# Equus caballus EIF6, Eukaryotic translation initiation factor 6

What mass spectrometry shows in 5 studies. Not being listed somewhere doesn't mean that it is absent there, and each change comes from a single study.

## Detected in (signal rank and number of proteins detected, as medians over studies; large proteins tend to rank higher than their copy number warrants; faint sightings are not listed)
common digital extensor tendon  #1100 of 3800 (1 study)
superficial digital flexor tendon  #1300 of 4600 (1 study)
deep digital flexor tendon  #1500 of 3900 (1 study)
left atrium  #1200 of 2500 (1 study)
myofibroblasts  #1600 of 3200 (1 study)
articular cartilage  #1500 of 3000 (1 study)
right ventricle  #2800 of 4600 (1 study)
right atrium  #2900 of 4800 (1 study)
left ventricle  #2900 of 4500 (1 study)